**Eif3g – Eukaryotic translation initiation factor 3 subunit G in Rattus norvegicus [Q5RK09]**

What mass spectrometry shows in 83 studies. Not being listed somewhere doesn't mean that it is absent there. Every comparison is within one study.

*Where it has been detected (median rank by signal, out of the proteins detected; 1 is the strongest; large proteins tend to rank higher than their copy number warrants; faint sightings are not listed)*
• INS-1 cells  rank 440 of 5000 (1 study)
• submandibular gland  rank 450 of 4700 (1 study)
• R28 cells  rank 440 of 4200 (1 study)
• PC12 cells  rank 410 of 3600 (3 studies, 400 to 1500)
• INS-1E cells  rank 640 of 6300 (2 studies, 580 to 700)
• INS-1 832/13 cells  rank 460 of 3200 (1 study)
• heart primordium  rank 700 of 7200 (1 study)
• oligodendrocyte precursor cells  rank 560 of 3400 (1 study)
• primitive heart tube  rank 860 of 7100 (1 study)
• cultured neuronal cells  rank 820 of 6300 (1 study)
• NR8383 cells  rank 640 of 3700 (2 studies, 600 to 680)
• astrocytes  rank 680 of 3700 (1 study)
• cardiomyocytes  rank 790 of 4000 (3 studies, 720 to 1100)
• cardiac fibroblasts  rank 700 of 2800 (1 study)
• C6 cells  rank 490 of 1300 (1 study)
• bone marrow mesenchymal stromal cells  rank 1300 of 7300 (1 study)
• cortical neurons  rank 880 of 3300 (2 studies, 740 to 1000)
• ovary  rank 810 of 2400 (1 study)
• prostate  rank 1100 of 3900 (1 study)
• RCS cells  rank 1000 of 3400 (1 study)
• lung  rank 1300 of 5100 (3 studies, 1100 to 1600)
• testis  rank 990 of 3000 (4 studies, 900 to 1200)
• atrial cardiomyocytes  rank 1300 of 4400 (1 study)
• spleen  rank 1000 of 2600 (1 study)
• kidney  rank 1300 of 4000 (6 studies, 880 to 1700)
• liver  rank 1200 of 3300 (12 studies, middle half 990 to 1400)
• NR8383 macrophages  rank 740 of 1300 (1 study)
• right atrium  rank 1600 of 5700 (1 study)
• heart ventricle  rank 1000 of 2100 (1 study)
• cardiomyocyte-neuron co-culture  rank 1100 of 2500 (1 study)
• left atrium  rank 1700 of 5600 (1 study)
• kidney tubules  rank 1800 of 5900 (1 study)
• heart  rank 1500 of 4200 (9 studies, middle half 1300 to 2000)
• right ventricle  rank 1700 of 5300 (1 study)
• thymus  rank 1500 of 3800 (1 study)
• skeletal muscle  rank 1200 of 2600 (2 studies, 1100 to 1400)
• left ventricle  rank 1900 of 5400 (1 study)
• visual cortex  rank 1100 of 1900 (1 study)
• primary hepatocytes  rank 1200 of 2200 (1 study)
• neurointermediate lobe of pituitary  rank 2300 of 7400 (2 studies, 1800 to 2800)
• trigeminal ganglion  rank 1800 of 4800 (1 study)
• glomerulus  rank 2200 of 6200 (1 study)
• cerebellum molecular layer  rank 2000 of 5100 (1 study)
• brain  rank 1600 of 3300 (6 studies, 1100 to 2100)
• heart left ventricle  rank 1600 of 3300 (4 studies, 1200 to 2000)
• lateral septum  rank 1800 of 3800 (1 study)
• frontal cortex  rank 2200 of 5800 (2 studies, 1000 to 3500)
• cerebellar white matter  rank 2100 of 4900 (1 study)
• spinal cord  rank 2300 of 5500 (4 studies, 51 to 3500)
• medial amygdala  rank 2200 of 4500 (1 study)
• neocortex  rank 1900 of 3300 (1 study)
• hippocampus  rank 2400 of 4800 (7 studies, 1700 to 2800)
• spermatids  rank 2200 of 4200 (1 study)
• Sertoli cells  rank 2300 of 4400 (1 study)
• spermatocytes  rank 2500 of 4300 (1 study)
• medial prefrontal cortex  rank 2800 of 4500 (1 study)

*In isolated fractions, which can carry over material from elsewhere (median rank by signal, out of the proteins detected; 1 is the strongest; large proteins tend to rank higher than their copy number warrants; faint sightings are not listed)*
• INS-1E cells, membranes  rank 480 of 9300 (1 study)
• INS-1E cells, cytoplasm  rank 530 of 6800 (1 study)
• INS-1E cells, nucleus  rank 1100 of 9300 (1 study)
• cultured neuronal cells, culture medium  rank 710 of 2900 (1 study)
• L6 myoblasts, membranes  rank 1500 of 6200 (1 study)

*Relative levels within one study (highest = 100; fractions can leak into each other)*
• testis 100, spleen 74, liver 68, kidney 54, down to brain 33
• fractions of INS-1E cells: cytoplasm 100, membranes 79, whole 51, nucleus 44

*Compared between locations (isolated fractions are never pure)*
• Rattus norvegicus; testis vs kidney: 1.7-fold higher (n=4)